== Lipid species in fasting human blood plasma before a control fat meal ==

Blood plasma was taken from healthy adults in the fasted state, just before they ate a test meal made with a control fat, a blend of corn, safflower, sunflower and olive oils. Lipids were extracted with methanol and MTBE, separated by reversed-phase liquid chromatography and measured on a QTOF mass spectrometer in positive ion mode. Amounts were estimated against added internal standards, at most one per lipid class, some classes being calibrated against a standard from a related class. The data come from a study testing whether different high-resolution instruments give the same quantitative answers.

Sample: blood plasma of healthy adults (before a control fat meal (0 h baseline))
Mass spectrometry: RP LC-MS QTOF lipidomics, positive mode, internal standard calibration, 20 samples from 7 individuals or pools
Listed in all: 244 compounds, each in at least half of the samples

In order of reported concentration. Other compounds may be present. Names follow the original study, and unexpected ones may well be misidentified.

1. PC 34:2
2. TG 52:3
3. TG 52:2
4. PC 36:2
5. PC 36:4
6. PC 34:1
7. PC 36:3
8. PC 38:4
9. CE 18:2
10. PC 38:6
11. TG 52:4
12. TG 54:4
13. TG 50:2
14. TG 54:3
15. CE 20:4
16. SM 34:1;O2
17. TG 50:1
18. TG 54:5
19. TG 50:3
20. CE 16:1
21. PC 38:5
22. TG 54:2
23. PC 38:3
24. TG 52:1
25. PC 36:1
26. LPC 16:0
27. TG 54:6
28. TG 48:1
29. SM 42:2;O2
30. CE 16:0
31. TG 56:5
32. PC 40:6
33. TG 56:7
34. TG 56:6
35. SM 40:1;O2
36. TG 51:2
37. PC 36:5
38. SM 40:2;O2
39. SM 36:1;O2
40. PC O-38:5
41. PC 35:2
42. PC 34:3
43. PC 32:0
44. SM 42:3;O2
45. SM 36:2;O2
46. TG 48:2
47. CE 18:1
48. PC 32:1
49. PC P-36:4 or PC O-36:5
50. TG 50:0
51. TG 53:2
52. LPC 18:2
53. LPC 18:0
54. TG 51:3
55. TG 53:3
56. SM 38:1;O2
57. SM 34:2;O2
58. PC 40:5
59. SM 42:1;O2
60. TG 48:0
61. SM 32:1;O2
62. TG 52:5
63. PC P-34:2 or PC O-34:3
64. PC O-38:4
65. CE 22:6
66. LPC 18:1
67. SM 41:1;O2
68. TG 50:4
69. PC 30:0
70. SM 41:2;O2
71. TG 64:2
72. TG 49:1
73. TG 54:1
74. TG 51:1
75. TG 53:4
76. TG 56:8
77. PC 40:7
78. CE 20:5
79. TG 49:2
80. TG 54:0
81. PC O-38:6 or PC P-38:5
82. SM 33:1;O2
83. PC 33:2
84. CE 20:3
85. PC 32:2
86. TG 56:4
87. TG 46:1
88. PC 33:1
89. TG 54:7
90. SM 38:2;O2
91. Cholesterol
92. PC 34:0
93. TG 52:0
94. PC O-34:2
95. PE P-38:4 or PE O-38:5
96. SM 39:1;O2
97. TG 46:0
98. TG 56:3
99. TG 48:3
100. PE 38:4
101. PC 35:1
102. SM 34:0
103. Hex2Cer 34:1;O2
104. LPC 20:4
105. PC 40:4
106. DG 36:3
107. PC 37:4
108. Cer 42:1;O2
109. PC 38:2
110. PE P-36:4 or PE O-36:5
111. TG 56:2
112. DG 36:2
113. PC O-32:0
114. TG 58:8
115. TG 58:2
116. TG 51:4
117. PC P-40:4 or PC O-40:5
118. PC 35:4
119. TG 53:0
120. PC 34:4
121. TG 46:2
122. PC O-36:3
123. PC O-38:7 or PC P-38:6
124. PC O-44:5 or PC P-44:4
125. PC O-36:2
126. TG 58:6
127. CE 18:0
128. PC P-42:4 or PC O-42:5
129. PE O-38:6
130. TG 56:1
131. PE 36:2
132. PC O-40:6 or PC P-40:5
133. TG 53:1
134. Cer 42:2;O2
135. TG 56:0
136. PE 38:6
137. PE 36:4
138. DG 36:4
139. TG 44:0
140. PC 39:4
141. PC O-40:7
142. CE 22:2
143. TG 58:9
144. TG 58:1
145. DG 34:1
146. PE O-36:3
147. PC 33:0
148. SM 36:0;O2
149. PC 37:2
150. PC 35:3
151. DG 34:2
152. TG 58:3
153. PC P-40:3 or PC O-40:4
154. PC 37:6
155. PC 38:7
156. PC O-36:6
157. TG 55:3
158. TG 52:6
159. PC 40:8
160. TG 49:0
161. Cer 40:1;O2
162. LPC 20:3
163. PC 31:0
164. PC O-42:6 or PC P-42:5
165. TG 60:2
166. Cer 41:1;O2
167. PE 34:2
168. TG 58:0
169. TG 50:5
170. PC 36:6
171. DG 36:0
172. TG 49:3
173. TG 57:1
174. TG 48:4
175. TG 60:3
176. TG 55:2
177. PC O-40:7 or PC P-40:6
178. TG 58:4
179. PE O-40:6 or PE P-40:5
180. PC 37:5
181. TG 58:5
182. PE O-40:5 or PE P-40:4
183. SM 32:2;O2; seen in 19 of 20
184. TG 55:1
185. SM 43:1;O2
186. TG 44:1
187. LPC 16:1
188. TG 59:2
189. TG 60:1
190. PC O-34:0
191. TG 57:2
192. PE 36:1
193. SM 43:2;O2
194. SM 36:3;O2
195. TG 42:0
196. SM 40:0;O2
197. CE 20:2
198. TG 58:10
199. LPC 15:0
200. LPC 14:0
201. PE O-34:2 or PE P-34:1
202. TG 46:3
203. TG 56:9
204. PC P-34:0 or PC O-34:1
205. HexCer 42:1;O2
206. DG 32:1
207. TG 62:2; seen in 19 of 20
208. PC 42:10
209. SM 32:0;O2
210. TG 60:4
211. LPE 20:4
212. HexCer 40:1;O2
213. PC 28:0
214. TG 44:2
215. TG 40:0
216. CAR 18:1
217. DG 32:0
218. PE O-36:2 or PE P-36:1
219. PC O-32:2
220. PC O-42:3 or PC P-42:2
221. DG 38:5
222. LPE 18:2
223. DG 36:1
224. PC 38:1; seen in 19 of 20
225. TG 54:8
226. HexCer 42:2;O2
227. TG 51:5; seen in 16 of 20
228. LPC 22:5
229. TG 59:3; seen in 19 of 20
230. LPE 18:0
231. DG 38:6; seen in 19 of 20
232. DG 34:3; seen in 18 of 20
233. LPC 20:5
234. TG 62:3; seen in 15 of 20
235. TG 42:1; seen in 15 of 20
236. LPC 18:3
237. CAR 10:0
238. SM 30:1;O2; seen in 11 of 20
239. CAR 18:2
240. TG 62:1; seen in 13 of 20
241. TG 60:5; seen in 14 of 20
242. LPE 22:6
243. TG 60:6; seen in 13 of 20
244. CAR 12:0; seen in 19 of 20

Phosphatidylcholines such as PC 34:2 and PC 36:2, and triglycerides such as TG 52:2 and TG 52:3, lead the list, followed by cholesteryl esters and sphingomyelin SM 34:1;O2, as expected for human plasma. Lipids are given as sum compositions, so each entry can cover several fatty-acid combinations. Each class is calibrated with a single internal standard, or one borrowed from a related class, so rankings across classes are approximate, and free cholesterol in particular ranks lower than its known plasma level. The 20 samples are repeat test days from 7 individuals.